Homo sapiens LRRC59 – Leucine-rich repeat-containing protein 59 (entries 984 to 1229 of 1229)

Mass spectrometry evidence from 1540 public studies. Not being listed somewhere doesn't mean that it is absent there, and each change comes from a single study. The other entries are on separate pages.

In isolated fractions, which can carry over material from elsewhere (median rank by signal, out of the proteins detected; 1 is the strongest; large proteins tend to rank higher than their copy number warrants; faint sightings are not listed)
* cancer-associated myofibroblasts, culture medium — #270 of 1000 (1 study)
* HL-60 cells, nucleus — #340 of 1600 (2 studies, 290 to 390)
* fetal cortex cerebroids, insoluble extracellular matrix fraction — #430 of 2500 (1 study)
* SUP-B15 cells, cell surface — #430 of 2300 (1 study)
* HEK293F cells, sucrose cushion pellet — #400 of 2000 (1 study)
* T128 cells, cell surface — #470 of 2800 (1 study)
* P493-6 cells, membranes — #470 of 2700 (1 study)
* HL-60 cells, SMA-resistant membranes — #330 of 1400 (1 study)
* Jurkat cells, nucleus — #400 of 1900 (1 study)
* metastatic melanoma tissue, extracellular vesicles — #710 of 6000 (1 study)
* 16HBE14o- cells, microvesicles (Homo sapiens with Mycobacteroides abscessus) — #630 of 4500 (1 study)
* MIA PaCa-2 cells, culture medium — #480 of 2600 (2 studies, 460 to 490)
* K562 cells, lysosomal insoluble fraction — #560 of 3600 (1 study)
* U2OS cells, microtubule-enriched residue — #510 of 2800 (1 study)
* virions (Zaire ebolavirus with Homo sapiens) — #550 of 3300 (1 study)
* pancreatic cancer cell lines, nucleus — #510 of 2800 (1 study)
* HEK293T cells, extracellular vesicles — #630 of 4200 (1 study)
* Caco-2 cells, culture medium — #450 of 2100 (2 studies, 380 to 520)
* HEK293F cells, nucleus — #710 of 5100 (1 study)
* REH cells, cell surface — #470 of 2300 (1 study)
* pancreatic cancer cell lines, cell surface — #590 of 3600 (1 study)
* HEK293T cells, gel filtration complex fractions — #400 of 1500 (1 study)
* MOLM-13 cells, mitochondria — #470 of 2100 (1 study)
* dermal fibroblasts, extracellular matrix — #390 of 1400 (1 study)
* MEG-01 cells, secretome — #510 of 2300 (1 study)
* liver, low-speed pellet — #640 of 3600 (1 study)
* HCT116 cells, cytoplasm — #560 of 2700 (1 study)
* ARPE-19 cells, early endosomes — #550 of 2600 (1 study)
* RKO cells, culture medium — #510 of 2200 (1 study)
* AMO-1 cells, cell surface — #640 of 3300 (2 studies, 360 to 920)
* A549 cells, early endosomes (Homo sapiens with Influenza A virus) — #960 of 7400 (1 study)
* retinal pigment epithelium, mitochondria-enriched fraction — #720 of 4100 (1 study)
* MDA-MB-231 cells, culture medium — #590 of 2700 (1 study)
* MM.1S cells, cell surface — #620 of 2900 (1 study)
* KM12L4a cells, culture medium — #640 of 2700 (1 study)
* iPSC-derived astrocytes, extracellular vesicles (Homo sapiens with JC polyomavirus) — #750 of 3600 (1 study)
* RS4;11 cells, cell surface — #650 of 2600 (1 study)
* appendix, lysosome-enriched fraction — #590 of 2100 (1 study)
* LoVo cells, culture medium — #590 of 2100 (1 study)
* KG-1a cells, SMA-resistant membranes — #660 of 2700 (1 study)
* HIPEC cells, extracellular vesicles (Homo sapiens with Human betaherpesvirus 5) — #620 of 2300 (1 study)
* 3D bone model, culture medium — #640 of 2300 (1 study)
* BV-173 cells, cell surface — #680 of 2500 (1 study)
* A549 cells, late endosomes (Homo sapiens with Influenza A virus) — #1200 of 7200 (1 study)
* lung cancer cell lines, culture medium — #880 of 4100 (1 study)
* pancreatic cancer cell lines, culture medium — #880 of 4100 (1 study)
* plasma cells, cell surface — #820 of 3500 (1 study)
* ASC52telo cells, extracellular vesicles — #850 of 3700 (1 study)
* U2OS cells, chromatin — #850 of 3600 (2 studies, 840 to 860)
* kidney organoids, extracellular matrix — #840 of 3500 (1 study)
* virions (Human betaherpesvirus 5 with Homo sapiens) — #750 of 2800 (1 study)
* pancreatic ductal adenocarcinoma cells, secretome — #790 of 3100 (1 study)
* SW480 cells, culture medium — #1000 of 5100 (1 study)
* LAPC-4 cells, extracellular vesicles — #1100 of 5600 (1 study)
* HUVEC, culture medium — #810 of 3100 (1 study)
* iPSC-derived astrocytes, culture medium — #820 of 3100 (1 study)
* cerebral cortex, microvessels — #1100 of 6100 (1 study)
* fetal cortex cerebroids, soluble ECM fraction — #780 of 2800 (1 study)
* EBV B lymphoblastoid cells, cell surface — #770 of 2700 (1 study)
* PANC-1 cells, culture medium — #810 of 2800 (1 study)
* iPSC-derived cortical neurons, insoluble fraction — #870 of 3200 (1 study)
* Huh7 cells, nucleus — #1000 of 4200 (1 study)
* U2OS cells, mitochondrial membranes — #1000 of 3600 (1 study)
* MDA-MB-231 cells, cytosol — #1100 of 4200 (1 study)
* iPSC-derived astrocytes, extracellular vesicles — #1000 of 3600 (1 study)
* cancer-associated fibroblasts, culture medium — #1100 of 4100 (1 study)
* colorectal cancer cell lines, culture medium — #1200 of 4100 (1 study)
* cerebral cortex, synaptoneurosomes — #1500 of 5400 (1 study)

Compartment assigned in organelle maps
* endoplasmic reticulum — MRC-5 cells, HFFF2 cells, U2OS cells, HEK293 cells, THP-1 cells, iNeurons, CFBE41o- cells

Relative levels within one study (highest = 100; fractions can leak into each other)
* autonomic ganglia cancer cell lines 100, thyroid cancer cells 90, biliary tract cancer cell lines 87, central nervous system cancer cell lines 77, down to large intestine cancer cell lines 46
* HCC1419 cells 100, SUM149PT cells 77, HCC1143 cells 61, MCF7 cells 49, down to CAL-51 cells 34
* hepatic stellate cells 100, hepatocytes 71, liver sinusoidal endothelial cells 40, Kupffer cells 40
* foreskin fibroblasts 100, induced pluripotent stem cells 44, embryoid bodies 44
* HT-29 cells 100, RKO cells 61, induced pluripotent stem cells 44
* foreskin fibroblasts 100, embryonic stem cells 47, embryoid bodies 41
* foreskin fibroblasts 100, embryonic stem cells 54, embryoid bodies 52
* SUP-B15 cells cell surface 100, REH cells cell surface 98, RS4;11 cells cell surface 58, BV-173 cells cell surface 42, down to KOPN-8 cells cell surface 17
* Mono-Mac-6 cells 100, UT-7 cells 95, MM6 cells 94, HEL92.1.7 cells 93, down to KG-1a cells 44
* SK-MEL-3 cells 100, G-361 cells 84, RPMI-7951 cells 76, SK-MEL-1 cells 75, down to A375 cells 38
* SU.86.86 cells 100, KYSE-270 cells 84, COR-L24 cells 48, TT cells 15
* PL45 cells 100, Hs 766T cells 43, AsPC-1 cells 29, MIA PaCa-2 cells 20
* foreskin fibroblasts 100, 2102Ep cells 78, embryonic stem cells 48
* iPSC-derived endothelial cells 100, HUVEC 82, induced pluripotent stem cells 43
* fractions of trophectoderm stem cells: nanovesicles 100, whole 48, extracellular vesicles 5
* SNU-387 cells 100, HepG2 cells 61, HuH-1 cells 59, PLC/PRF/5 cells 49, down to HLF cells 32
* PANC-1 cells 100, Panc 10.05 cells 71, AsPC-1 cells 49, SW1990 cells 45, down to MIA PaCa-2 cells 34
* SNU-387 cells 100, HepG2 cells 62, HuH-1 cells 60, PH5CM-LTb1 cells 50, down to HLF cells 32
* SK-OV-3 cells 100, ES-2 cells 99, JHOC-5 cells 91, NIH:OVCAR-3 cells 79, down to A2780 cells 44
* gastric tumor tissue 100, gastric tumor stroma 30, gastric tumor tissue immune cells 20
* distal colon 100, proximal colon 84, terminal ileum 48
* fractions of HEK293T cells: REEP5-positive ER membrane vesicles 100, microsomes 9, whole 3
* fractions of HEK293T cells: SEC61b-positive ER membrane vesicles 100, microsomes 13, whole 4
* fractions of MDA-MB-231 cells: blebbisomes 100, large extracellular vesicles 58, motile vesicles 55, small extracellular vesicles 41

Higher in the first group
* ulcerative colitis affected area vs control [ascending colon biopsies from pediatric patients]: 1.5x (n=30)
* osteogenic induction for 14 days vs growth medium (day 0), mock control cells [human ASC/TERT1 adipose-derived mesenchymal stem cells carrying an empty vector]: 1.5x (n=3)
* EBV infection (2 days) vs uninfected [primary B cells isolated from human peripheral blood and cultured]: 1.8x (n=3)
* EBV infection (4 days) vs uninfected [primary B cells isolated from human peripheral blood and cultured]: 2.9x (n=3)
* EBV infection (7 days) vs uninfected [primary B cells isolated from human peripheral blood and cultured]: 2.9x (n=3)
* EBV infection (14 days) vs uninfected [primary B cells isolated from human peripheral blood and cultured]: 3.3x (n=3)
* EBV infection (28 days) vs uninfected [primary B cells isolated from human peripheral blood and cultured]: 2.9x (n=3)
* CHIR99021 vs untreated [concentrated conditioned medium of human bone marrow-derived multipotent stromal cells cultured in serum-free medium]: 1.9x (n=4)
* triple-negative breast tumor vs matched adjacent non-tumor tissue [surgically resected breast tissue from patients with triple-negative breast cancer]: 3.3x (n=9)
* RS-35d (20 µM, 24 h) vs DMSO vehicle [human BxPC-3 pancreatic ductal adenocarcinoma cells]: 1.7x (n=3)
* 96 h after BCR stimulation vs before stimulation [primary chronic lymphocytic leukemia B cells from peripheral blood of patients, cultured ex vivo]: 1.9x (n=6)
* STM METTL3 inhibitor vs DMSO [cultured human cells]: 1.4x (n=4)
* toxic epidermal necrolysis vs healthy skin [pan-cytokeratin-positive keratinocytes laser-microdissected from FFPE skin biopsies of people]: 1.7x (n=5)
* Barrett's esophagus vs normal esophagus [esophageal biopsies from humans]: 3.3x (n=5)
* ADAM12S overexpression vs ZsGreen control [human H1688 small cell lung cancer cells stably expressing ZsGreen]: 1.7x (n=3)
* HNF4A DNA-binding domain deletion vs wild type, at day 16 [immature hepatocytes (day 16 of differentiation) derived from human embryonic stem cells]: 2.4x (n=4)
* vaccinia virus infection (18 h) vs mock [human HFFF-TERT fibroblasts, cell-surface glycoprotein enrichment]: 1.5x (n=2)
* MERS-CoV infection (24 h) vs mock [human Huh7 hepatoma cells]: 1.3x (n=3)
* poliovirus (3 h) vs mock [polysomes isolated from human Huh7 cells]: 2.5x (n=3)
* poliovirus (4 h) vs mock [polysomes isolated from human Huh7 cells]: 2.2x (n=3)
* induced hepatocytes vs iPSCs, both control [induced hepatocytes differentiated from human iPSCs in culture vs human induced pluripotent stem cells]: 1.7x (n=5)
* FAM134A/C double knockout vs wild type [day-12 induced neurons derived from human H9 embryonic stem cells]: 1.3x (n=3)
* FAM134A/B/C triple knockout vs wild type [day-12 induced neurons derived from human H9 embryonic stem cells]: 1.6x (n=3)
* FAM134A/B/C and TEX264 quadruple knockout vs wild type [day-12 induced neurons derived from human H9 embryonic stem cells]: 1.4x (n=3)
* FAM134A/B/C, TEX264 and CCPG1 quintuple knockout vs wild type [day-12 induced neurons derived from human H9 embryonic stem cells]: 1.9x (n=3)
* CCPG1 loss added to FAM134A/B/C and TEX264 quadruple knockout (quintuple vs quadruple knockout) [day-12 induced neurons derived from human H9 embryonic stem cells]: 1.4x (n=3)
* lesional vs non-lesional skin of psoriasis patients [laser-microdissected inner epidermis (excluding stratum corneum) of human skin biopsies]: 1.9x (n=8)
* lesional psoriasis skin vs healthy control skin [laser-microdissected inner epidermis (excluding stratum corneum) of human skin biopsies]: 2.1x (n=8)
* Crohn's disease vs healthy control [intestinal biopsies (ileum or colon) from newly diagnosed, treatment-naive patients and healthy controls]: 1.5x (n=67)
* JC polyomavirus infection (day 14) vs mock infection [small extracellular vesicles from the supernatant of human iPSC-derived astrocytes]: 1.6x (n=4)
* JC polyomavirus infection (day 21) vs mock infection [small extracellular vesicles from the supernatant of human iPSC-derived astrocytes]: 2.3x (n=4)
* JC polyomavirus infection (day 28) vs mock infection [small extracellular vesicles from the supernatant of human iPSC-derived astrocytes]: 2x (n=4)
* iPSC-derived endothelial cells (day 21) vs undifferentiated iPSCs [human iPSC-derived endothelial cells vs human induced pluripotent stem cells]: 2.4x (n=3)
* day 4 of differentiation vs day 0 iPSCs [human Ff-I01 iPSCs differentiated into hepatocyte-like cells in 2D culture]: 4x (n=2)
* day 7 of differentiation vs day 0 iPSCs [human Ff-I01 iPSCs differentiated into hepatocyte-like cells in 2D culture]: 5x (n=3)
* day 9 of differentiation vs day 0 iPSCs [human Ff-I01 iPSCs differentiated into hepatocyte-like cells in 2D culture]: 3.7x (n=3)
* day 11 of differentiation vs day 0 iPSCs [human Ff-I01 iPSCs differentiated into hepatocyte-like cells in 2D culture]: 4.3x (n=3); this study has 3 more such comparisons
* heat shock (1 h recovery) vs mock shock [NP-40-soluble proteins of human K562 cells]: 1.3x (n=3)
* hepatocellular carcinoma tumor vs adjacent non-tumorous liver [immune cell-depleted cell pellets (tumor, hepatocyte and stromal cells) from liver tissue of patients with hepatocellular carcinoma]: 1.7x (n=29)
* 10 nM R1881 vs ethanol vehicle [human LNCaP cells grown in charcoal-stripped serum medium]: 1.7x (n=3)
* fibrotic honeycomb airways vs non-fibrotic control airways [airway cells laser-microdissected from human lung tissue sections]: 3.1x (n=6)
* TGF-β1 vs untreated [human LX-2 hepatic stellate cell line lysates]: 1.5x (n=6)
* M1 macrophages vs monocytes [monocyte-derived myeloid cells from healthy human blood donors vs monocytes from healthy human blood donors]: 1.8x (n=3)
* TGF-β1 (10 days) vs untreated [human MCF10A cells]: 1.4x (n=2)
* cisplatin-resistant vs cisplatin-sensitive [human MDA-MB-231 triple-negative breast cancer cells]: 1.5x (n=3)
* palbociclib (7 days) vs DMSO [serum-free culture medium of human MDA-MB-231 breast cancer cells]: 1.6x (n=3)
* vvDD-IL2 vaccinia virus infection vs mock [human PANC-1 pancreatic carcinoma cells]: 1.3x (n=4)
* JWJ-01-306 (5 days) vs DMSO [human pancreatic ductal adenocarcinoma cells]: 1.7x (n=3)
* day 59 duct-like organoids vs day 13 pancreatic progenitors [pancreatic cells differentiated in vitro from human embryonic stem cell line HUES8]: 1.4x (n=3)
* PC3 prostate cancer cells vs benign RWPE-1 cells, both in MEM [human PC3 prostate cancer cells vs human RWPE-1 benign prostate epithelial cells]: 3.5x (n=3)
* 12 h after enzymatic dissociation vs undissociated monolayer [human induced pluripotent stem cell-derived retinal pigment epithelium monolayers]: 1.4x (n=3)
* 48 h after enzymatic dissociation vs undissociated monolayer [human induced pluripotent stem cell-derived retinal pigment epithelium monolayers]: 1.5x (n=3)
* 10 µM TBBPA vs DMSO (8 days) [in vitro differentiated human SGBS adipocytes]: 1.7x (n=4)
* retinoic acid in 10% FBS for 6 days vs undifferentiated [human SH-SY5Y neuroblastoma cells]: 2.1x (n=3)
* skin incision vs contralateral non-incised skin [skin biopsies of human volunteers]: 2.2x (n=21)
* 7 days after wounding vs 1 day after wounding [full-thickness skin biopsies from leg wounds of healthy older adults]: 1.6x (n=14)
* FB23-2 (8 µM, 24 h) vs DMSO [patient-derived SU-DIPGXIII diffuse midline glioma cells]: 1.6x (n=3)
* Semliki Forest virus infection vs mock [human THP-1 cells]: 1.6x (n=4)
* temozolomide for 21 days vs untreated [human U251 glioblastoma cells under continuous temozolomide treatment]: 1.6x (n=5)
* IDN-6556 added to TNF plus Smac mimetic (3 h) [culture supernatant of human U937 cells]: 2.9x (n=4)
* TNF plus Smac mimetic plus IDN-6556 (7 h) vs untreated [culture supernatant of human U937 cells]: 2.5x (n=4)
* IDN-6556 added to TNF plus Smac mimetic (7 h) [culture supernatant of human U937 cells]: 3x (n=4)
* fibroid vs myometrium [uterine fibroid tissue from women undergoing surgery vs uterine myometrium tissue from women undergoing surgery for uterine fibroids]: 1.4x (n=39)
* 1 nM R1881 for 28 h vs DMSO [human VCaP prostate cancer cells after 2 days in hormone-deprived medium]: 1.7x (n=3)

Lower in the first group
* SARS-CoV-2 infection (24 h) vs mock [human Calu-3 cells]: 1.4x (n=3)
* TWS119 (7 µmol/L) vs DMSO [chronically stimulated human primary CD8+ T cells expanded in culture]: 2.4x (n=3)
* day 70 vs day 0 of differentiation [human cerebral organoids derived from stem cells]: 1.4x (n=4)
* day 120 vs day 0 of differentiation [human cerebral organoids derived from stem cells]: 1.4x (n=4)
* cortical organoids (BrainPhys medium) vs undifferentiated iPSCs [10-week cortical organoids differentiated from human induced pluripotent stem cells vs human induced pluripotent stem cells (UCLiOO017-A-1 line)]: 1.8x (n=3)
* FBL knockdown vs scrambled control, 96 h [cultured human cells]: 1.5x (n=3)
* DTT vs untreated [human dermal fibroblasts]: 1.9x (n=3)
* DTT vs no DTT, both with PDGF [human dermal fibroblasts]: 1.8x (n=3)
* 14 days of differentiation (PBS) vs undifferentiated [human neural stem cells differentiated in culture for 14 days vs human neural stem cells in culture]: 1.7x (n=3)
* 30 days of differentiation vs undifferentiated stem cells [human neocortex-derived neuroepithelial stem cell cultures]: 1.8x (n=3)
* 60 days of differentiation vs undifferentiated stem cells [human neocortex-derived neuroepithelial stem cell cultures]: 1.8x (n=3)
* 90 days of differentiation vs undifferentiated stem cells [human neocortex-derived neuroepithelial stem cell cultures]: 1.8x (n=3)
* 120 days of differentiation vs undifferentiated stem cells [human neocortex-derived neuroepithelial stem cell cultures]: 1.8x (n=2)
* 3D bioreactor vs 2D plate culture, supermeres [conditioned medium of human DiFi colorectal cancer cells]: quantified only in Supermere 2D (n=3)
* neoplastic parenchyma vs histologically healthy acinar parenchyma [microdissected parenchymal regions of pancreas from pancreatic ductal adenocarcinoma patients]: 4.9x (n=9)
* CSC-enriched spheroids in serum-free 3D culture vs adherent parental cells in serum-containing medium [human HCT116 colorectal cancer cells]: 1.8x (n=3)
* chronic heat stress 39 °C for 4 days vs 37 °C, Hsp90α knockout [human HEK293T cells]: 1.6x (n=3)
* TSPAN2 overexpression vs CD63 overexpression [extracellular vesicles from human HEK-293T cells]: 1.9x (n=3)
* TSPAN3 overexpression vs CD63 overexpression [extracellular vesicles from human HEK-293T cells]: 1.7x (n=3)
* AIFM1 knockout vs wild type [AIFM1 complex size-exclusion fractions (100-200 kDa) of lysates from human HEK293T cells]: 1.6x (n=4)
* cysteine-free medium vs complete medium (24 h) [human HEK293T cells]: 1.7x (n=4)
* LYSET knockout vs wild type [lysosomes purified from human HEK293T cells]: 1.9x (n=3)
* HNF4A DNA-binding domain deletion vs wild type, at day 9 [hepatic progenitor cells (day 9 of differentiation) derived from human embryonic stem cells]: 1.9x (n=4)
* day 1 vs day 0 of neuronal differentiation [H9 human embryonic stem cells differentiating into induced neurons by NGN2 induction]: 2.5x (n=2)
* day 2 vs day 0 of neuronal differentiation [H9 human embryonic stem cells differentiating into induced neurons by NGN2 induction]: 3.2x (n=2)
* day 4 vs day 0 of neuronal differentiation [H9 human embryonic stem cells differentiating into induced neurons by NGN2 induction]: 2.9x (n=2)
* day 6 vs day 0 of neuronal differentiation [H9 human embryonic stem cells differentiating into induced neurons by NGN2 induction]: 2x (n=2); this study has 3 more such comparisons
* day 15 vs day 9 of differentiation [human iPSC-derived NGN2-induced glial-free excitatory neurons (igNeurons) differentiated from iPSCs]: 1.6x (n=3)
* day 40 neurons vs undifferentiated iPSCs [human iPSC-derived NGN2-induced glial-free excitatory neurons (igNeurons) differentiated from iPSCs]: 2.9x (n=3)
* iPSC 201B7 vs parental dermal fibroblasts [human induced pluripotent stem cells 201B7 vs human dermal fibroblasts HDF1388 in culture]: 2.9x (n=3)
* RNF19B activation vs non-targeting control, both after CTL019 CAR-T cells [human JeKo-1 mantle cell lymphoma cells with CRISPR activation]: 1.5x (n=3)
* differentiation day 2 (48 h) vs proliferating myoblasts (day -1) [immortalized human KM155C25 skeletal muscle satellite cells]: 1.3x (n=3)
* differentiation day 3 (72 h) vs proliferating myoblasts (day -1) [immortalized human KM155C25 skeletal muscle satellite cells]: 1.4x (n=3)
* differentiation day 4 (96 h) vs proliferating myoblasts (day -1) [immortalized human KM155C25 skeletal muscle satellite cells]: 1.4x (n=3)
* day 15 of differentiation vs day 0, wild type [human LUHMES cells differentiated towards neurons in culture]: 1.8x (n=3)
* long-term estrogen deprivation vs parental regular medium [human MCF7 breast cancer cells]: 1.5x (n=3)
* day 10 vs day 1 of differentiation, without IGF1 [primary human myotubes differentiated in culture from skeletal muscle myoblasts in serum-free medium]: 1.6x (n=4)
* acinar cell carcinoma vs normal [formalin-fixed paraffin-embedded pancreas tissue from people]: 3.9x (n=9)
* pancreatoblastoma vs normal [formalin-fixed paraffin-embedded pancreas tissue from people]: 5x (n=9)
* pancreatic ductal adenocarcinoma vs normal [formalin-fixed paraffin-embedded pancreas tissue from people]: 4.9x (n=9)
* day 18 vs day 0 of neuronal induction, 2D culture [human ReNcell neural stem cells differentiated into neurons]: 1.3x (n=2)
* day 8 vs day 0 of neuronal induction, 3D culture [human ReNcell neural stem cells differentiated into neurons]: 1.3x (n=2)
* day 18 vs day 0 of neuronal induction, 3D culture [human ReNcell neural stem cells differentiated into neurons]: 1.3x (n=2)
* leiomyosarcoma vs undifferentiated pleomorphic sarcoma [formalin-fixed paraffin-embedded soft tissue sarcoma tumours from patients]: 1.5x (n=10)
* periprosthetic joint infection vs non-infectious arthroplasty failure [sonicate fluid from arthroplasty components removed at revision surgery from people]: 3.4x (n=24)

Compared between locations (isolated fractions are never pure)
* nucleus vs cytosol, resting cells [Homo sapiens CD4+ T cells]: 2.6x higher (n=3)
* membrane/organelle fraction vs cytosol, resting cells [Homo sapiens CD4+ T cells]: 2.7x higher (n=3)
* isolated cerebral vessels vs bulk cortical tissue [cortical brain tissue of healthy adult humans]: 2.5x higher (n=4)
* supermeres vs extracellular vesicle pellet, 2D culture [conditioned medium of human DiFi colorectal cancer cells]: quantified only in Supermere 2D (n=3)
* embryonic stem cells vs foreskin fibroblasts [Homo sapiens]: 2x lower (n=3)
* fibroblasts vs embryonic stem cells [Homo sapiens]: 3x higher (n=3)
* fibroblasts vs iPSCs [Homo sapiens]: 2.3x higher (n=3)
* foreskin fibroblasts vs H9 embryonic stem cells [Homo sapiens]: 2.1x higher (n=3)
* foreskin fibroblasts vs HS980 embryonic stem cells [Homo sapiens]: 1.8x higher (n=3)
* nuclear vs cytoplasmic fraction, mock-infected [Homo sapiens foreskin fibroblasts]: 1.6x lower (n=3)
* tumor cell regions vs cancer-associated fibroblast regions [Homo sapiens]: 3.1x higher (n=3)
* plasma membrane vs crude membrane in HBMEC/ciB cells [Homo sapiens HBMEC/ciB cells]: 1.9x lower (n=3)
* plasma membrane vs crude membrane in hCMEC/D3 cells [Homo sapiens hCMEC/D3 cells]: 1.8x lower (n=3)
* HCT116 vs HCT15 cells, both with BSA vehicle [Homo sapiens]: 1.5x higher (n=6)
* nuclear fraction vs cytoplasmic fraction [Homo sapiens HEK293F cells]: 2.5x lower (n=4)
* microsomes vs cell lysate [human HEK293T cells expressing cleavable epitope-tagged REEP5]: 2.6x higher (n=3)
* microsomes vs cell lysate [human HEK293T cells expressing cleavable epitope-tagged SEC61b]: 2.4x higher (n=3)
* HT-29 cells vs iPSCs [Homo sapiens]: 2.2x higher (n=3)
* HUVECs vs iPSCs [Homo sapiens]: 1.9x higher (n=3)
* neurites vs somata, wild-type ZNF804A [Homo sapiens iPSC-derived cortical neurons]: 1.8x lower (n=5)
* KURAMOCHI vs NIHOVCAR3 cells [Homo sapiens]: 1.7x lower (n=6)
* liver sinusoidal endothelial cells vs hepatocytes [Homo sapiens]: 1.7x lower (n=3)
* low-density vs normal-density neutrophils, both from G-CSF-treated donors [Homo sapiens]: 2.2x higher (n=6)
* low-density vs normal-density neutrophils, both after surgery [Homo sapiens]: 6.4x higher (n=4)
* blood vessels vs alveoli [laser-microdissected formalin-fixed paraffin-embedded lung sections from people with idiopathic pulmonary fibrosis]: 2.9x higher (n=3)
* monocytes vs CD8+ T cells [Homo sapiens]: 7.3x higher (n=4)
* ductal organoids vs exocrine tissue [Homo sapiens]: 3.2x lower (n=2)
* islets vs exocrine tissue, non-pregnant [Homo sapiens]: 6.2x lower (n=6)
* stroma vs tumor epithelium [Homo sapiens]: 1.8x lower (n=15)
* regulatory T cells vs conventional CD4+ T cells [Homo sapiens]: 1.6x higher (n=3)
* RKO cells vs iPSCs [Homo sapiens]: 1.4x higher (n=3)
* small extracellular vesicles vs cell lysate [human SW480 colorectal cancer cells]: 19x lower (n=3)
* large extracellular vesicles vs cell lysate [human SW480 colorectal cancer cells]: 14x lower (n=3)
* small membrane-bound remnants vs cell lysate [human SW480 colorectal cancer cells]: 2.3x lower (n=3)
* large extracellular vesicles vs cell lysate [human SW620 colorectal cancer cells]: 7.3x lower (n=3)
* fibroblast-like synoviocytes vs mesenchymal stromal cells [Homo sapiens]: 1.9x lower (n=5)
* extruded nanovesicles vs whole cell lysate [Homo sapiens trophectoderm stem cells]: 1.8x higher (n=5)
* extracellular vesicles vs whole cell lysate [Homo sapiens trophectoderm stem cells]: 9.2x lower (n=6)

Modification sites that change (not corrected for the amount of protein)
* K71 GlyGly(K) remnant of ubiquitin and ISG15 conjugation (Q96AG4): ISG15 knockdown vs control [lipid droplets isolated from oleic acid-treated, Mycobacterium tuberculosis-infected human THP-1 macrophages]: 6.9x lower (n=3)
* K73 GlyGly(K) remnant of ubiquitin and ISG15 conjugation (Q96AG4): ISG15 knockdown vs control [lipid droplets isolated from oleic acid-treated, Mycobacterium tuberculosis-infected human THP-1 macrophages]: quantified only in Control (n=3)
* T53 phosphorylation (Q96AG4): 10% serum (10 min) vs untreated [human DLD-1 cells]: 11x higher (n=4)
* Y203 phosphotyrosine (Q96AG4): BTK L528W vs wild-type BTK, both DMSO-treated [human TMD8 lymphoma cells expressing BTK]: 2x higher (n=2)
* Y203 phosphotyrosine (Q96AG4): pirtobrutinib vs DMSO in wild-type BTK cells [human TMD8 lymphoma cells expressing BTK]: 1.3x higher (n=2)